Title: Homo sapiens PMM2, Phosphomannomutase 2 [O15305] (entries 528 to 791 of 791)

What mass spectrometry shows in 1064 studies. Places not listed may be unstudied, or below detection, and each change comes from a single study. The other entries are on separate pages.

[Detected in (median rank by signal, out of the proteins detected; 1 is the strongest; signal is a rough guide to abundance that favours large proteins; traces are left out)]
  embryonic stem cells [rank 2800 of 7200 (5 studies, 980 to 3500)]
  colon submucosa/wall [rank 1800 of 3000 (1 study)]
  cultured breast cell line [rank 2800 of 6900 (1 study)]
  iPSC-derived myoblasts [rank 2500 of 5700 (1 study)]
  iPSC-derived cardiac cells [rank 2800 of 6800 (1 study)]
  astrocytes (Homo sapiens with Severe acute respiratory syndrome coronavirus 2) [rank 2500 of 5600 (1 study)]
  MIA PaCa-2 cells [rank 2600 of 6100 (7 studies, 1700 to 3400)]
  Flp-In T-REx 293 cells [rank 3100 of 8300 (1 study)]
  BE(2)-C cells [rank 2500 of 5400 (2 studies, 2200 to 2800)]
  HPDE cells [rank 1700 of 2500 (1 study)]
  MDA-MB-468 cells [rank 3200 of 8800 (2 studies, 2700 to 3600)]
  induced regulatory T cells [rank 2000 of 3500 (1 study)]
  RD cells (Homo sapiens with Enterovirus A71) [rank 1700 of 2600 (1 study)]
  TT cells [rank 3100 of 8100 (1 study)]
  H9 embryonic stem cells [rank 2300 of 4600 (1 study)]
  MEG-01 cells [rank 2900 of 7300 (2 studies)]
  small airway [rank 1800 of 2600 (1 study)]
  Mono-Mac-6 cells [rank 2700 of 6000 (1 study)]
  NB4 cells [rank 2400 of 4900 (2 studies, 2000 to 2800)]
  iPSC-derived podocytes [rank 2000 of 3400 (1 study)]
  right atrium [rank 2500 of 5200 (2 studies, 2300 to 2700)]
  H4 neuroglioma cells [rank 2000 of 3500 (1 study)]
  alveolar type 2 epithelial cells [rank 1800 of 2600 (1 study)]
  myoblasts [rank 2000 of 3400 (1 study)]
  CD4+ CAR-T cells [rank 2500 of 5100 (1 study)]
  HEK293T cells (Homo sapiens with Severe acute respiratory syndrome coronavirus 2) [rank 2500 of 5200 (1 study)]
  organotypic epidermis [rank 2900 of 6700 (1 study)]
  myotubes [rank 2400 of 4800 (1 study)]
  sonicate fluid [rank 1800 of 2700 (1 study)]
  hepatic progenitor cells [rank 2000 of 3400 (1 study)]
  Ewing sarcoma xenograft tumors (Homo sapiens with Mus musculus) [rank 2600 of 5600 (1 study)]
  bone marrow stromal stem cells [rank 2100 of 3700 (1 study)]
  PNT1A cells [rank 2600 of 5300 (1 study)]
  THP-1 cells (Homo sapiens with Semliki Forest virus) [rank 2500 of 4900 (1 study)]
  Ewing sarcoma cells [rank 3000 of 7300 (1 study)]
  SK-N-BE(2)-C cells [rank 2400 of 4700 (1 study)]
  NT2-D1 cells [rank 2500 of 4800 (1 study)]
  thymus [rank 2000 of 3100 (1 study)]
  double-positive cells [rank 2700 of 5800 (1 study)]
  glioma stem cells [rank 3300 of 8500 (2 studies, 2500 to 4100)]
  left ventricle [rank 2800 of 6200 (3 studies, 2600 to 3000)]
  MM6 cells [rank 2800 of 5900 (1 study)]
  adipocytes [rank 2200 of 3700 (2 studies, 1900 to 2500)]
  OCI cells [rank 1900 of 2900 (1 study)]
  CD34+ hematopoietic stem/progenitor cells [rank 3000 of 7000 (1 study)]
  SK-N-BE(2) cells [rank 2900 of 6600 (2 studies, 2800 to 3100)]
  left atrium [rank 2700 of 5300 (1 study)]
  451Lu cells [rank 2300 of 4000 (1 study)]
  OV81.2 cells [rank 3100 of 7200 (1 study)]
  H4 cells [rank 2600 of 5100 (1 study)]
  CD3+ T cells [rank 2100 of 3100 (1 study)]
  OVCAR-8 cells [rank 2900 of 6300 (2 studies, 2800 to 3100)]
  Hep3B2.1-7 cells [rank 3000 of 6600 (1 study)]
  thoracic aorta [rank 3100 of 6800 (1 study)]
  CD8+ T cell clones [rank 2000 of 2800 (1 study)]
  U-87 MG cells [rank 3300 of 7900 (2 studies, 3200 to 3400)]
  astrocytes (Homo sapiens with Human immunodeficiency virus 1 with Severe acute respiratory syndrome coronavirus 2) [rank 2800 of 5600 (1 study)]
  medulloblastoma tumor [rank 3400 of 8300 (1 study)]
  SK-N-SH cells [rank 2200 of 3300 (1 study)]
  myoblasts (Homo sapiens with Zika virus) [rank 2200 of 3300 (1 study)]
  lung microvascular endothelial cells [rank 2600 of 4600 (1 study)]
  HEL cells [rank 2800 of 5500 (1 study)]
  MUTZ-3 cells [rank 2500 of 4200 (1 study)]
  neuroepithelial stem cells [rank 2200 of 3200 (1 study)]
  LM3 cells [rank 2800 of 5300 (1 study)]
  MKL-1 cells (Homo sapiens with Merkel cell polyomavirus) [rank 2400 of 3900 (1 study)]
  iPSC-derived midbrain progenitor cells [rank 3200 of 6700 (1 study)]
  interventricular septum [rank 2900 of 5400 (1 study)]
  neurons [rank 2900 of 5800 (1 study)]
  medulloblastoma [rank 3400 of 7700 (2 studies, 3400 to 3500)]
  SU.86.86 cells [rank 3500 of 7900 (1 study)]
  metastatic pancreatic ductal adenocarcinoma tumor [rank 3300 of 7000 (1 study)]
  mammary xenograft tumor (Homo sapiens with Mus musculus) [rank 3500 of 8100 (1 study)]
  A673 cells [rank 3000 of 5900 (2 studies, 2800 to 3300)]
  ML-2 cells [rank 3000 of 5800 (1 study)]
  DKFZ-BT66 cells [rank 3000 of 5700 (1 study)]
  UPMM3 cells [rank 2300 of 3200 (1 study)]
  NCI-H2030 cells [rank 3200 of 6200 (1 study)]
  differentiated neural progenitor cells [rank 3100 of 5900 (1 study)]
  heart [rank 2600 of 4200 (1 study)]
  liver sinusoidal endothelial cells [rank 3300 of 6800 (1 study)]
  WaGa cells (Homo sapiens with Merkel cell polyomavirus) [rank 2500 of 4000 (1 study)]
  skull [rank 2600 of 4200 (2 studies, 2100 to 3200)]
  BT40 cells [rank 2800 of 4600 (1 study)]
  DKFZ-BT40 cells [rank 3000 of 5600 (1 study)]
  adrenal gland [rank 3400 of 6900 (2 studies, 3200 to 3600)]
  vertebra bone marrow [rank 3000 of 5400 (1 study)]
  bladder cancer cell lines [rank 2800 of 4900 (1 study)]
  urinary bladder [rank 2800 of 4600 (1 study)]
  anterior lens capsule [rank 3100 of 5500 (1 study)]
  SK-N-BE(2) cells (Homo sapiens with Human alphaherpesvirus 3) [rank 3100 of 5600 (1 study)]
  SET-2 cells [rank 3200 of 5900 (1 study)]
  KYSE-270 cells [rank 3800 of 8300 (1 study)]
  proximal tubular epithelial cells [rank 3300 of 6400 (1 study)]
  UT-7 cells [rank 3200 of 5900 (1 study)]
  stem cell-derived cardiomyocyte aggregates [rank 2700 of 4000 (1 study)]
  LGG275 astrocytoma cells [rank 3200 of 5300 (1 study)]
  iPSC-derived neural cells [rank 3900 of 8300 (1 study)]
  fibroblasts (Homo sapiens with Human betaherpesvirus 5) [rank 3600 of 6900 (1 study)]
  skin tumor [rank 3600 of 6500 (1 study)]
  PEO1 cells [rank 3500 of 6300 (1 study)]
  myocardium [rank 3500 of 6000 (1 study)]
  pelvis [rank 3300 of 5400 (1 study)]
  cortical organoids [rank 3300 of 5400 (2 studies, 3100 to 3600)]
  peripheral blood leukemia cells [rank 3400 of 5700 (2 studies, 3400 to 3500)]
  pelvis bone marrow [rank 3400 of 5500 (1 study)]
  AML blasts [rank 3200 of 5000 (1 study)]
  hippocampal graft (Homo sapiens with Mus musculus) [rank 4100 of 7600 (1 study)]
  hepatic stellate cells [rank 3800 of 6400 (1 study)]
  SCaBER cells [rank 3500 of 5400 (1 study)]
  peripheral blood AML blasts [rank 3600 of 5500 (1 study)]
  brain organoids (Homo sapiens with Oropouche virus) [rank 3500 of 5200 (1 study)]
  Kasumi-1 cells [rank 3700 of 5900 (1 study)]
  HEL92.1.7 cells [rank 3700 of 5800 (1 study)]
  substantia nigra [rank 3600 of 5200 (1 study)]
  induced hepatocytes [rank 3900 of 5900 (1 study)]
  MDA-MB-231-LM2 cells [rank 3800 of 5600 (1 study)]
  COR-L24 cells [rank 5000 of 8500 (1 study)]
  prefrontal cortex [rank 5200 of 8500 (1 study)]
  OV231 cells [rank 4800 of 7200 (1 study)]

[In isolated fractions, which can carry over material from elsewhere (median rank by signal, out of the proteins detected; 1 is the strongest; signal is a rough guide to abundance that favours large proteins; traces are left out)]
  ARPE-19 cells, extracellular vesicles [rank 210 of 1700 (1 study)]
  colorectal cancer organoids, culture medium [rank 440 of 3700 (1 study)]
  fibroblasts, cytosol [rank 640 of 6100 (1 study)]
  fibroblasts, cytosol (Homo sapiens with Murine respirovirus) [rank 670 of 5900 (1 study)]
  U937 cells, culture medium [rank 570 of 2100 (1 study)]
  LS1034 cells, culture medium [rank 1000 of 5700 (1 study)]
  brain microvascular endothelial cells, extracellular vesicles [rank 760 of 2900 (1 study)]
  HUVEC, culture medium [rank 800 of 3100 (1 study)]
  IMR-90 cells, insoluble fraction [rank 1300 of 7300 (1 study)]
  bronchial epithelial cells, mucus [rank 1000 of 4000 (1 study)]
  MDA-MB-231 cells, cytosol [rank 1100 of 4200 (1 study)]
  nasal epithelial cells, mucus [rank 1100 of 4000 (1 study)]
  naive pluripotent stem cells, chromatin [rank 1500 of 5600 (1 study)]
  Huh7 cells, cytoplasm [rank 1500 of 5700 (1 study)]
  engineered vascular tissue, soluble extract [rank 2000 of 8100 (1 study)]
  engineered vascular tissue, ECM-enriched extract (guanidine) [rank 2000 of 7800 (1 study)]

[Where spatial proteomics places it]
  cytosol [U2OS cells, NCI-H1975 cells, Flp-In 293 cells, HEK293 cells, SGBS adipocytes, SGBS preadipocytes, iNeurons, iPSC-CMs, A549 cells]

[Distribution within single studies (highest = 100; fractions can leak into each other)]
  kidney cancer cell lines 100, haematopoietic and lymphoid cancer cell lines 92, large intestine cancer cell lines 90, prostate cancer cell lines 89, down to biliary tract cancer cell lines 34
  SK-BR-3 cells 100, MCF7 cells 81, HCC70 cells 75, LCC2 cells 71, down to HCC1187 cells 46
  HCC1419 cells 100, T47D cells 70, MCF7 cells 66, MDA-MB-157 cells 64, down to HCC1143 cells 40
  SUM185PE cells 100, MDA-MB-453 cells 55, HCC1937 cells 53, HCC1599 cells 51, down to HCC2157 cells 30
  foreskin fibroblasts 100, induced pluripotent stem cells 71, embryoid bodies 52
  HT-29 cells 100, RKO cells 61, induced pluripotent stem cells 50
  foreskin fibroblasts 100, embryonic stem cells 76, embryoid bodies 54
  SD-1 cells 100, SKM-1 cells 79, U-937 cells 72, PLB-985 cells 71, down to Kasumi-1 cells 19
  A375 cells 100, SK-MEL-3 cells 86, G-361 cells 82, SK-MEL-1 cells 58, down to SH-4 cells 44
  MN-60 cells 100, CCRF-SB cells 84, COG-LL-356h cells 79, ALL-PO cells 74, down to HPB-ALL cells 31
  TT cells 100, SU.86.86 cells 75, KYSE-270 cells 60, COR-L24 cells 34
  NUGC cells 100, MKN cells 52
  CAL-33 cells 100, SK-N-AS cells 70, Jurkat cells 42, HEK293T cells 39
  RPE1 cells 100, U2OS cells 91, HCT116 cells 59, HEK293T cells 43
  PLC/PRF/5 cells 100, HepG2 cells 78, HuH-6 cells 59, SNU-387 cells 57, down to HLE cells 31
  A431 cells 100, MCF7 cells 99, SK-MEL-2 cells 92, NCI-H1975 cells 64, down to NCI-H2030 cells 31
  AsPC-1 cells 100, SW1990 cells 58, PANC-1 cells 50, HPAC cells 41, down to MIA PaCa-2 cells 17
  PLC/PRF/5 cells 100, HepG2 cells 78, Huh-6 cells 59, PH5CH-LTm cells 59, down to HLE cells 31
  NCI-H1437 cells culture medium 100, NCI-H1975 cells culture medium 52, NCI-H23 cells culture medium 42
  GIN28 cells membranes 100, GIN31 cells membranes 63, astrocytes membranes 57, GIN8 cells membranes 45
  PANC-1 cells 100, PANC-1 and stellate cell co-culture 92, pancreatic stellate cells 38
  KURAMOCHI cells 100, JHOC-5 cells 57, IGROV1 cells 56, NIH:OVCAR-3 cells 55, down to CaOV3 cells 40
  fractions of neural stem cells: cytosol 100, whole 81, nucleus 18

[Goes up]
  adrenocortical tumour vs normal adrenal tissue — adrenal gland tissue from children — 1.5x (n=32)
  triple-negative breast tumor vs matched adjacent non-tumor tissue — surgically resected breast tissue from patients with triple-negative breast cancer — 2x (n=9)
  RS-35d (20 µM, 24 h) vs DMSO vehicle — human BxPC-3 pancreatic ductal adenocarcinoma cells — 1.6x (n=3)
  SARS-CoV-2 infection (24 h) vs mock — human Calu-3 cells — 1.9x (n=3)
  Barrett's esophagus vs normal esophagus — esophageal biopsies from humans — 1.7x (n=5)
  5 µM FRB44 vs untreated — patient-derived GNS166 glioma stem cells cultured as adherent neural stem cell cultures — 1.6x (n=4)
  5 µM FRB56 vs untreated — patient-derived GNS166 glioma stem cells cultured as adherent neural stem cell cultures — 1.6x (n=4)
  chloroquine vs untreated, both DDI2 knockout — human Hap1 cells — 1.5x (n=2)
  miR-940 overexpression vs control pre-miR transfection — human HT-1080 fibrosarcoma cells — 2.3x (n=4)
  Zika virus infection vs mock, in empty-vector control cells — human Huh7.5 hepatoma cells transduced with lentivirus — 1.8x (n=4)
  dengue virus 2 infection vs mock, in empty-vector control cells — human Huh7.5 hepatoma cells transduced with lentivirus — 1.7x (n=5)
  Inflachromene (5 days) vs untreated — proliferative early-passage human IMR90 lung fibroblasts — 1.9x (n=3)
  day 21 of differentiation vs day 0 iPSCs — human Ff-I01 iPSCs differentiated into hepatocyte-like cells in 2D culture — 1.5x (n=3)
  apical-out suspension culture vs Matrigel culture, both in differentiation medium for 6 days — human jejunal enteroids derived from adult stem cells — 1.7x (n=4)
  chronic BRAF-inhibitor resistant vs parental, both DMSO-treated — human K029A melanoma cells — 1.4x (n=3)
  day 34 vs day 22 of differentiation — kidney organoids differentiated from human induced pluripotent stem cells — 1.8x (n=3)
  MALAT1 knockdown vs negative control — human LM3 hepatocellular carcinoma cells — 1.6x (n=3)
  lung tumor vs normal tumor-adjacent tissue — lung tissue of non-small cell lung cancer patients — 1.7x (n=25)
  M2 macrophages vs monocytes — monocyte-derived myeloid cells from healthy human blood donors vs monocytes from healthy human blood donors — 1.9x (n=3)
  TGF-β1 (10 days) vs untreated — human MCF10A cells — 1.5x (n=2)
  palbociclib (7 days) vs DMSO, in serum-containing medium — human MDA-MB-231 breast cancer cells — 1.3x (n=2)
  palbociclib (7 days) vs DMSO, serum-free medium for the last 24 h — human MDA-MB-231 breast cancer cells — 1.5x (n=3)
  100 nM crenolanib vs DMSO control — extracellular vesicles secreted by human MOLM-14 acute myeloid leukemia cells — 1.3x (n=3)
  10 nM crenolanib plus 50 nM HPI-1 vs DMSO control — extracellular vesicles secreted by human MOLM-14 acute myeloid leukemia cells — 1.3x (n=3)
  day 120 vs day 40 in hSYN1::dTomato+ neurons — hSYN1::dTomato-positive cells FACS-sorted from telencephalic organoids grown from human H9 dual reporter stem cells — 1.4x (n=3)
  day 59 duct-like organoids vs day 13 pancreatic progenitors — pancreatic cells differentiated in vitro from human embryonic stem cell line HUES8 — 1.6x (n=3)
  long-term zinc treatment vs untreated — human PC-3 prostate cancer cells — 1.5x (n=3)
  signet ring carcinoma cells vs non-cancerous epithelial cells — laser-microdissected cells from formalin-fixed prostate tissue of a patient with signet ring cell carcinoma — 2.8x (n=3)
  STAU1 knockdown vs control — human RD embryonal rhabdomyosarcoma cells — 1.7x (n=3)
  palbociclib alone (enlarged) vs palbociclib plus Torin1 for 6 days — human RPE1 cells arrested in G1 with palbociclib — 1.4x (n=3)
  etoposide-resistant WERI-ETOR vs parental WERI-RB1 — human WERI-RB1 retinoblastoma cells — 2.4x (n=5)

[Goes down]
  PRDX6 knockdown vs control siRNA — human A549 lung carcinoma cells — 1.8x (n=3)
  PRDX6 knockdown vs control siRNA, both with 4 Gy ionizing radiation — human A549 lung carcinoma cells — 1.7x (n=3)
  day 43 vs day 0 of differentiation — human cerebral organoids derived from stem cells — 1.7x (n=4)
  day 70 vs day 0 of differentiation — human cerebral organoids derived from stem cells — 1.6x (n=4)
  day 120 vs day 0 of differentiation — human cerebral organoids derived from stem cells — 1.6x (n=4)
  cortical organoids (IDMA medium) vs undifferentiated iPSCs — 10-week cortical organoids differentiated from human induced pluripotent stem cells vs human induced pluripotent stem cells (UCLiOO017-A-1 line) — 2.8x (n=3)
  cortical organoids (BrainPhys medium) vs undifferentiated iPSCs — 10-week cortical organoids differentiated from human induced pluripotent stem cells vs human induced pluripotent stem cells (UCLiOO017-A-1 line) — 2.8x (n=3)
  STM METTL3 inhibitor vs DMSO — cultured human cells — 1.4x (n=4)
  30 days of differentiation vs undifferentiated stem cells — human neocortex-derived neuroepithelial stem cell cultures — 5.9x (n=3)
  60 days of differentiation vs undifferentiated stem cells — human neocortex-derived neuroepithelial stem cell cultures — 4.3x (n=3)
  90 days of differentiation vs undifferentiated stem cells — human neocortex-derived neuroepithelial stem cell cultures — 4.4x (n=3)
  120 days of differentiation vs undifferentiated stem cells — human neocortex-derived neuroepithelial stem cell cultures — 5.4x (n=2)
  embryoid bodies vs iPSCs — embryoid bodies differentiated from human hi12 iPSCs vs human hi12 induced pluripotent stem cells — 1.4x (n=3)
  embryoid body differentiation vs undifferentiated stem cells — embryoid bodies differentiated from human H9 embryonic stem cells vs human H9 embryonic stem cells — 1.4x (n=3)
  chronic heat stress 39 °C for 4 days vs 37 °C, wild type — human HEK293T cells — 2.2x (n=3)
  chronic heat stress 39 °C for 4 days vs 37 °C, Hsp90α knockout — human HEK293T cells — 1.9x (n=3)
  chronic heat stress 39 °C for 4 days vs 37 °C, Hsp90β knockout — human HEK293T cells — 1.8x (n=3)
  cPDS vs untreated — human HEK293T cells — 1.8x (n=5)
  MG132 (from 2 h after infection) vs no MG132, in vaccinia virus infection at 12 h — human HFFF-TERT fibroblasts — 1.4x (n=3)
  PSTK knockout vs wild type, both treated with BSO — human HT-1080 cells — 1.6x (n=5)
  Ngn2-induced neurons (18 days) vs hiPSCs — human hiPSC-derived Ngn2-induced neurons vs human hiPSCs — 3.1x (n=2)
  day 6 vs day 0 of neuronal differentiation — H9 human embryonic stem cells differentiating into induced neurons by NGN2 induction — 1.5x (n=2)
  day 8 vs day 0 of neuronal differentiation — H9 human embryonic stem cells differentiating into induced neurons by NGN2 induction — 1.9x (n=2)
  day 10 vs day 0 of neuronal differentiation — H9 human embryonic stem cells differentiating into induced neurons by NGN2 induction — 2x (n=2)
  day 12 vs day 0 of neuronal differentiation — H9 human embryonic stem cells differentiating into induced neurons by NGN2 induction — 1.9x (n=2)
  day 14 of neuronal induction vs undifferentiated iPSCs — human iPSC-derived cells carrying doxycycline-inducible NGN2, cultured feeder-free — 1.8x (n=3)
  iPSC 201B7 vs parental dermal fibroblasts — human induced pluripotent stem cells 201B7 vs human dermal fibroblasts HDF1388 in culture — 2.3x (n=3)
  day 60 vs day 5 of maturation, wild type — human iPSC-derived cardiomyocytes — 2.2x (n=3)
  day 3 of neuronal differentiation vs undifferentiated iPSCs — human KOLF2.1J iPSCs differentiated into neurons in culture — 1.7x (n=5)
  day 7 of neuronal differentiation vs undifferentiated iPSCs — human KOLF2.1J iPSCs differentiated into neurons in culture — 1.7x (n=5)
  day 28 of neuronal differentiation vs undifferentiated iPSCs — human KOLF2.1J iPSCs differentiated into neurons in culture — 1.6x (n=5)
  day 5 vs day 0 of doxycycline-induced NGN3 differentiation — human NGN3-inducible iPSC-derived neurons (NGN3m line) differentiated in culture — 2.3x (n=3)
  day 5 vs day 3 of doxycycline-induced NGN3 differentiation — human NGN3-inducible iPSC-derived neurons (NGN3m line) differentiated in culture — 2.1x (n=3)
  day 7 of differentiation vs day 0 iPSCs — human Ff-I01 iPSCs differentiated into hepatocyte-like cells in 2D culture — 2.2x (n=3)
  day 9 of differentiation vs day 0 iPSCs — human Ff-I01 iPSCs differentiated into hepatocyte-like cells in 2D culture — 2x (n=3)
  day 11 of differentiation vs day 0 iPSCs — human Ff-I01 iPSCs differentiated into hepatocyte-like cells in 2D culture — 1.7x (n=3)
  day 13 of differentiation vs day 0 iPSCs — human Ff-I01 iPSCs differentiated into hepatocyte-like cells in 2D culture — 1.4x (n=3)
  day 17 of differentiation vs day 0 iPSCs — human Ff-I01 iPSCs differentiated into hepatocyte-like cells in 2D culture — 1.5x (n=2)
  lymphocyte-rich hepatocellular carcinoma vs adjacent normal tissue — formalin-fixed paraffin-embedded liver tissue from patients with hepatocellular carcinoma — 1.6x (n=13)
  hepatocellular carcinoma tumor vs adjacent non-tumorous liver — immune cell-depleted cell pellets (tumor, hepatocyte and stromal cells) from liver tissue of patients with hepatocellular carcinoma — 1.9x (n=29)
  doxycycline-induced expanded PABPN1 (Ala16) vs vehicle — cytosolic fraction of human MB135 myoblasts with inducible PABPN1 Ala16 — 1.5x (n=3)
  day 21 neural stem cells vs day 0 iPSCs — 3D neural stem cell spheroids derived from human SBAD2 iPSCs by neural induction vs human SBAD2 induced pluripotent stem cells — quantified only in hiPSC D0 (n=5)
  acinar cell carcinoma vs normal — formalin-fixed paraffin-embedded pancreas tissue from people — 1.9x (n=9)
  pancreatoblastoma vs normal — formalin-fixed paraffin-embedded pancreas tissue from people — 2.5x (n=9)
  pancreatic ductal adenocarcinoma vs normal — formalin-fixed paraffin-embedded pancreas tissue from people — 2.7x (n=9)
  5 uM brequinar (24 h) vs DMSO — human PaTu-8902 pancreatic cancer cells — 1.6x (n=3)
  500 nM brequinar (7 days) vs DMSO — human PaTu-8902 pancreatic cancer cells — 1.6x (n=3)
  day 8 vs day 0 of neuronal induction, 2D culture — human ReNcell neural stem cells differentiated into neurons — 1.6x (n=2)
  day 18 vs day 0 of neuronal induction, 2D culture — human ReNcell neural stem cells differentiated into neurons — 1.6x (n=2)
  day 18 vs day 0 of neuronal induction, 3D culture — human ReNcell neural stem cells differentiated into neurons — 2.2x (n=2)
  retinoic acid in 10% FBS for 6 days vs undifferentiated — human SH-SY5Y neuroblastoma cells — 1.6x (n=3)
  8 days vs 0 min of differentiation — human pluripotent stem cells differentiating into cerebral organoids — 1.4x (n=4)

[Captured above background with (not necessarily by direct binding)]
  anti-TOMM20 antibody vs control IgG — antibody-guided proximity-labeling pull-downs from human HEK293T cells — 6x (n=3)
  organic solvent extraction of cross-linked nucleic acid-protein complexes vs total cell lysate — human 293T cells — 3.5x (n=3)
  StcE E447D pull-down vs unenriched lysate — StcE E447D mucin pull-downs from human K562 leukemia cell lysate vs human K562 leukemia cell lysate — 11x (n=3)

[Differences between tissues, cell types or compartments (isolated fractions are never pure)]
  nucleus vs cytosol, resting cells — Homo sapiens CD4+ T cells — 6x lower (n=3)
  membrane/organelle fraction vs cytosol, resting cells — Homo sapiens CD4+ T cells — 3.9x lower (n=3)
  supermeres vs extracellular vesicle pellet, 3D culture — conditioned medium of human DiFi colorectal cancer cells — quantified only in EV pellet 3D (n=3)
  fibroblastic foci vs IPF alveoli — laser-capture microdissected formalin-fixed lung tissue from humans — 3.4x higher (n=12)
  fibroblasts vs iPSCs — Homo sapiens — 1.4x higher (n=3)
  foreskin fibroblasts vs H9 embryonic stem cells — Homo sapiens — 1.3x higher (n=3)
  microsomes vs cell lysate — human HEK293T cells expressing cleavable epitope-tagged SEC61b — 1.4x lower (n=3)
  HepG2 cells vs PH5CH hepatocytes — Homo sapiens — 1.8x higher (n=3)
  HT-29 cells vs iPSCs — Homo sapiens — 2x higher (n=3)
  Huh-7 Lunet hepatoma cells vs HEK293 cells — Homo sapiens — 1.7x higher (n=4)
  KURAMOCHI vs OVSAHO cells — Homo sapiens — 2x higher (n=6)
  KURAMOCHI vs NIHOVCAR3 cells — Homo sapiens — 1.8x higher (n=6)
  KURAMOCHI vs CAOV3 cells — Homo sapiens — 2.5x higher (n=6)
  nucleus vs whole cell input — human neural stem cells — 4.1x lower (n=4)
  nucleus vs cytosol — human neural stem cells — 5.4x lower (n=4)
  islets vs exocrine tissue, non-pregnant — Homo sapiens — 2.6x lower (n=6)
  PC3 vs 22RV1 cells, both vehicle controls in full medium — Homo sapiens — 3x lower (n=2)

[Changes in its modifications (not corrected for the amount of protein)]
  Y145 phosphorylation (O15305): pancreatic tumor vs non-tumor tissue — human pancreatic tissue — 2.7x lower (n=15)